Title: mesp-1 MEiotic SPindle, Caenorhabditis elegans [Q18282]

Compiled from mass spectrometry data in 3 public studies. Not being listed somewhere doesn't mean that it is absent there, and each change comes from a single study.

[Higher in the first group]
- cisplatin (300 ug/ml, 6 h) vs untreated, in sek-1 mutants, in 1-day-old adult Caenorhabditis elegans sek-1 mutant worms: 1.7-fold (n=4)

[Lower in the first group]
- tif-1A RNAi vs control RNAi at adult day 12, in whole adult Caenorhabditis elegans worms fed E. coli HT115: 6.7-fold (n=5)
- metformin (100 mM) vs untreated, in wild-type worms, in whole wild-type Caenorhabditis elegans worms grown on E. coli: 1.7-fold (n=3)